== Rattus norvegicus ENSRNOG00000069838, Ig-like domain-containing protein ==

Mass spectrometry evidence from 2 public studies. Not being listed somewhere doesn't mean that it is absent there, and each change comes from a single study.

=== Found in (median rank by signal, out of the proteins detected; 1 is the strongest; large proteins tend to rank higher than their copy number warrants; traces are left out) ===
• lung: rank 2300 of 5100 (1 study)

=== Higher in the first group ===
• lung tissue of rats | 3 h after oleic acid vs before treatment | 5.3× (n=3)

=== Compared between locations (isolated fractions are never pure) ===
• Rattus norvegicus | lung vs kidney | 3.6× higher (n=4)
• Rattus norvegicus | leg muscle vs kidney | 3.5× higher (n=4)